Sus scrofa H2AC12 – Histone H2A

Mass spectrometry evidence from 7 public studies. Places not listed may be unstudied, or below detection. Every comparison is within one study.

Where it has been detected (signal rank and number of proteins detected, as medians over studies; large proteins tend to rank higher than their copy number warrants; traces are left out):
- articular cartilage: #15 of 520 (1 study)
- liver: #75 of 1900 (1 study)
- kidney: #220 of 3300 (1 study)
- heart: #230 of 2400 (1 study)
- blood plasma: #190 of 1000 (1 study)
- granulosa cells: #430 of 3100 (1 study)
- jejunum (Sus scrofa domesticus with Porcine epidemic diarrhea virus): #670 of 1300 (1 study)
- jejunum: #720 of 1300 (1 study)